# Protein abundance in human A375 melanoma cells in standard culture (rows 1–256 of 1537)

A375 is a widely used human malignant melanoma cell line that carries an activating BRAF mutation. Here the cells were grown in ordinary serum-containing medium, without any conditioned medium from other cells, and whole-cell lysates were analysed by label-free proteomics. The sample served as the baseline for experiments testing how soluble factors released by melanoma cells or skin fibroblasts affect melanoma cells.

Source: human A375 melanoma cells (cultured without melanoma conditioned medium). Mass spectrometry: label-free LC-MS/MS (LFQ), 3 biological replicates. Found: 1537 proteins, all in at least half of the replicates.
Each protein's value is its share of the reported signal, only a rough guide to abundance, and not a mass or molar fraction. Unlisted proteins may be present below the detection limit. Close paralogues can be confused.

1. ACTG1 [P63261] — 2.5%
2. GAPDH [P04406] — 2.3%
3. HSP90AB1 [P08238] — 2.3%
4. ENO1 [P06733] — 1.9%
5. HSPA8 [P11142] — 1.8%
6. PKM [P14618] — 1.8%
7. EEF1A1/EEF1A1P5 [P68104] — 1.5%
8. ANXA1 [P04083] — 1.2%
9. ACTN4 [O43707] — 1.2%
10. CFL1 [P23528] — 1.2%
11. PGK1 [P00558] — 1.2%
12. TPI1 [P60174] — 1.2%
13. LDHA [P00338] — 1.1%
14. ALDOA [P04075] — 1.1%
15. EEF2 [P13639] — 1.1%
16. HSP90B1 [P14625] — 1.1%
17. TUBA1B/TUBA4A [P68363] — 1.1%
18. PRDX1 [Q06830] — 0.97%
19. TUBB4B [P68371] — 0.95%
20. HSPA5 [P11021] — 0.92%
21. PPIA [P62937] — 0.83%
22. PYGB [P11216] — 0.79%
23. LDHB [P07195] — 0.75%
24. YWHAZ [P63104] — 0.74%
25. FLNA [P21333] — 0.69%
26. GSN [P06396] — 0.69%
27. TKT [P29401] — 0.67%
28. NME2 [P22392] — 0.65%
29. YWHAE [P62258] — 0.6%
30. HSP90AA1 [P07900] — 0.6%
31. PFN1 [P07737] — 0.6%
32. LMNA [P02545] — 0.57%
33. CALR [P27797] — 0.54%
34. ANXA2/ANXA2P2 [P07355] — 0.54%
35. VCP [P55072] — 0.53%
36. TAGLN2 [P37802] — 0.47%
37. EIF4A1 [P60842] — 0.47%
38. HNRNPK [P61978] — 0.46%
39. S100A6 [P06703] — 0.46%
40. AHNAK [Q09666] — 0.46%
41. PDIA3 [P30101] — 0.45%
42. PPIB [P23284] — 0.45%
43. CLTC [Q00610] — 0.43%
44. LGALS1 [P09382] — 0.43%
45. EIF5A/EIF5AL1 [P63241] — 0.42%
46. MYH9 [P35579] — 0.42%
47. GANAB [Q14697] — 0.4%
48. UBA1 [P22314] — 0.4%
49. P4HB [P07237] — 0.39%
50. TLN1 [Q9Y490] — 0.39%
51. MSN [P26038] — 0.38%
52. RPS3A [P61247] — 0.38%
53. HMGB1/HMGB1P1 [P09429] — 0.38%
54. FSCN1 [Q16658] — 0.35%
55. ANXA5 [P08758] — 0.34%
56. RPS3 [P23396] — 0.34%
57. PRKCSH [P14314] — 0.34%
58. RACK1 [P63244] — 0.33%
59. ALDH1A3 [P47895] — 0.33%
60. PRDX6 [P30041] — 0.33%
61. RPS4X [P62701] — 0.32%
62. STIP1 [P31948] — 0.31%
63. MAGEA4 [P43358] — 0.31%
64. RPL4 [P36578] — 0.3%
65. GPI [P06744] — 0.3%
66. NPM1 [P06748] — 0.29%
67. RPSA [P08865] — 0.29%
68. CCT8 [P50990] — 0.29%
69. PLEC [Q15149] — 0.29%
70. NCL [P19338] — 0.28%
71. RPL7A [P62424] — 0.28%
72. GSTP1 [P09211] — 0.27%
73. TPM3 [P06753] — 0.27%
74. RPL7 [P18124] — 0.27%
75. MTAP [Q13126] — 0.27%
76. FASN [P49327] — 0.27%
77. SERBP1 [Q8NC51] — 0.27%
78. PGAM1 [P18669] — 0.26%
79. ACTN1 [P12814] — 0.26%
80. PTMA [P06454] — 0.26%
81. RPL6 [Q02878] — 0.26%
82. TXN [P10599] — 0.25%
83. CCT3 [P49368] — 0.25%
84. RAN [P62826] — 0.25%
85. CCT5 [P48643] — 0.25%
86. ACTC1/ACTA1 [P68032] — 0.25%
87. RPS20 [P60866] — 0.24%
88. RPS18 [P62269] — 0.24%
89. CAP1 [Q01518] — 0.24%
90. CCT2 [P78371] — 0.24%
91. PA2G4 [Q9UQ80] — 0.23%
92. HSPA1B/HSPA1A [P0DMV9] — 0.23%
93. PDIA4 [P13667] — 0.23%
94. EEF1G [P26641] — 0.23%
95. RPS9 [P46781] — 0.23%
96. RPS8 [P62241] — 0.22%
97. RPL5 [P46777] — 0.22%
98. HNRNPA1/HNRNPA1L2 [P09651] — 0.22%
99. PRKDC [P78527] — 0.22%
100. HSPA4 [P34932] — 0.22%
101. PCBP1 [Q15365] — 0.21%
102. RPS2 [P15880] — 0.21%
103. RPL3 [P39023] — 0.21%
104. GDI2 [P50395] — 0.21%
105. HSPH1 [Q92598] — 0.21%
106. YWHAG [P61981] — 0.21%
107. YWHAB [P31946] — 0.21%
108. HNRNPU [Q00839] — 0.21%
109. CCT7 [Q99832] — 0.2%
110. CCT4 [P50991] — 0.2%
111. HNRNPA2B1 [P22626] — 0.19%
112. TCP1 [P17987] — 0.19%
113. RPLP0/RPLP0P6 [P05388] — 0.19%
114. IMPDH2 [P12268] — 0.18%
115. RPS16 [P62249] — 0.18%
116. PARK7 [Q99497] — 0.18%
117. RPS12 [P25398] — 0.18%
118. VIM [P08670] — 0.18%
119. NASP [P49321] — 0.17%
120. S100A11 [P31949] — 0.17%
121. ARHGDIA [P52565] — 0.17%
122. TUBB [P07437] — 0.17%
123. MDH1 [P40925] — 0.17%
124. PARP1 [P09874] — 0.17%
125. PHGDH [O43175] — 0.17%
126. TRIM28 [Q13263] — 0.17%
127. RPS15A [P62244] — 0.16%
128. RPS19 [P39019] — 0.16%
129. RPS11 [P62280] — 0.16%
130. XRCC6 [P12956] — 0.16%
131. PAGE5 [Q96GU1] — 0.16%
132. PDIA6 [Q15084] — 0.16%
133. SFPQ [P23246] — 0.15%
134. RPS14 [P62263] — 0.15%
135. CALU [O43852] — 0.15%
136. RPL13 [P26373] — 0.15%
137. CSE1L [P55060] — 0.15%
138. HDGF [P51858] — 0.15%
139. CCT6A [P40227] — 0.15%
140. CACYBP [Q9HB71] — 0.15%
141. SERPINH1 [P50454] — 0.15%
142. GSTO1 [P78417] — 0.14%
143. RPL23A [P62750] — 0.14%
144. KHSRP [Q92945] — 0.14%
145. SND1 [Q7KZF4] — 0.14%
146. CALM3/CALM2/CALM1 [P0DP25] — 0.14%
147. RPS25 [P62851] — 0.14%
148. TPT1 [P13693] — 0.14%
149. FKBP4 [Q02790] — 0.14%
150. PAICS [P22234] — 0.14%
151. WDR1 [O75083] — 0.13%
152. CAND1 [Q86VP6] — 0.13%
153. AARS1 [P49588] — 0.13%
154. PEBP1 [P30086] — 0.13%
155. RPL18 [Q07020] — 0.13%
156. RPS13 [P62277] — 0.13%
157. PRDX2 [P32119] — 0.13%
158. KPNB1 [Q14974] — 0.13%
159. ATIC [P31939] — 0.13%
160. HINT1 [P49773] — 0.13%
161. RPL12 [P30050] — 0.12%
162. RPL21 [P46778] — 0.12%
163. YWHAQ [P27348] — 0.12%
164. ACLY [P53396] — 0.12%
165. SPTAN1 [Q13813] — 0.12%
166. MTHFD1 [P11586] — 0.12%
167. MYH10 [P35580] — 0.12%
168. RPL27 [P61353] — 0.12%
169. FUBP1 [Q96AE4] — 0.12%
170. AHCY [P23526] — 0.12%
171. RPS5 [P46782] — 0.12%
172. GART [P22102] — 0.12%
173. PPP2R1A [P30153] — 0.12%
174. VCL [P18206] — 0.11%
175. RPL10A [P62906] — 0.11%
176. RPL9 [P32969] — 0.11%
177. NONO [Q15233] — 0.11%
178. SH3BGRL3 [Q9H299] — 0.11%
179. STRAP [Q9Y3F4] — 0.11%
180. RPL30 [P62888] — 0.11%
181. HYOU1 [Q9Y4L1] — 0.11%
182. RPS7 [P62081] — 0.11%
183. RPL17 [P18621] — 0.11%
184. MYL6 [P60660] — 0.11%
185. CDC37 [Q16543] — 0.11%
186. COTL1 [Q14019] — 0.11%
187. RPL15 [P61313] — 0.11%
188. FKBP1A [P62942] — 0.11%
189. MIF [P14174] — 0.11%
190. EEF1D [P29692] — 0.11%
191. HSPB1 [P04792] — 0.11%
192. PSMA1 [P25786] — 0.11%
193. RPL26 [P61254] — 0.11%
194. RPLP2 [P05387] — 0.11%
195. DYNC1H1 [Q14204] — 0.11%
196. CLIC4 [Q9Y696] — 0.11%
197. HNRNPH1 [P31943] — 0.11%
198. PTMS [P20962] — 0.11%
199. RPL10 [P27635] — 0.11%
200. YBX1 [P67809] — 0.11%
201. HNRNPD [Q14103] — 0.11%
202. EPRS1 [P07814] — 0.1%
203. RPL35A [P18077] — 0.1%
204. UBE2N/UBE2NL [P61088] — 0.1%
205. SOD1 [P00441] — 0.1%
206. DHX9 [Q08211] — 0.1%
207. G6PD [P11413] — 0.1%
208. RPL18A [Q02543] — 0.099%
209. CLIC1 [O00299] — 0.099%
210. S100A13 [Q99584] — 0.099%
211. H1-2 [P16403] — 0.098%
212. HARS1 [P12081] — 0.097%
213. TALDO1 [P37837] — 0.097%
214. YARS1 [P54577] — 0.097%
215. XRCC5 [P13010] — 0.096%
216. RAD23B [P54727] — 0.095%
217. ARF1/ARF3 [P84077] — 0.095%
218. RPL11 [P62913] — 0.094%
219. RPL19 [P84098] — 0.094%
220. ST13/ST13P4/ST13P5 [P50502] — 0.094%
221. DPYSL2 [Q16555] — 0.092%
222. DDX39B [Q13838] — 0.092%
223. XPO1 [O14980] — 0.091%
224. RPS27A/UBA52/UBB/… [P62979] — 0.09%
225. WARS1 [P23381] — 0.09%
226. RPL8 [P62917] — 0.09%
227. PABPC4 [Q13310] — 0.09%
228. RUVBL2 [Q9Y230] — 0.09%
229. DSTN [P60981] — 0.09%
230. NUDC [Q9Y266] — 0.087%
231. PTGES3 [Q15185] — 0.087%
232. SYNCRIP [O60506] — 0.087%
233. RUVBL1 [Q9Y265] — 0.086%
234. CBX3 [Q13185] — 0.086%
235. FUS [P35637] — 0.086%
236. NAP1L4 [Q99733] — 0.085%
237. RPS27 [P42677] — 0.085%
238. RCC2 [Q9P258] — 0.085%
239. RPS26/RPS26P11 [P62854] — 0.085%
240. PSMA7 [O14818] — 0.084%
241. NACA [Q13765] — 0.084%
242. PDCD6IP [Q8WUM4] — 0.083%
243. SET/SETSIP [Q01105] — 0.083%
244. RPL28 [P46779] — 0.082%
245. AKAP12 [Q02952] — 0.082%
246. PCBP2 [Q15366] — 0.081%
247. PABPC1 [P11940] — 0.081%
248. S100A16 [Q96FQ6] — 0.081%
249. CAPZB [P47756] — 0.08%
250. FKBP10 [Q96AY3] — 0.08%
251. RHOA [P61586] — 0.08%
252. IQGAP1 [P46940] — 0.08%
253. TARS1 [P26639] — 0.08%
254. PCNA [P12004] — 0.079%
255. EEF1B2 [P24534] — 0.079%
256. RPL13A [P40429] — 0.079%

Glycolytic enzymes (GAPDH, enolase, pyruvate kinase, phosphoglycerate kinase, triosephosphate isomerase, lactate dehydrogenase A, aldolase A) sit near the top together with cytoplasmic actin and heat shock chaperones, which fits fast-growing cancer cells. The brain isoform of glycogen phosphorylase is also among the more abundant proteins.